APZ42_013272 ATP-binding cassette sub-family F member 3, Daphnia magna

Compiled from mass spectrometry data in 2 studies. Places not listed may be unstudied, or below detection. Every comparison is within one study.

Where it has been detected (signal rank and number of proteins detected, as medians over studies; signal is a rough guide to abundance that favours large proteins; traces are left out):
  whole organism	rank 850 of 2300 (1 study)
  whole body	rank 2000 of 4400 (1 study)
  gut	rank 2300 of 5000 (1 study)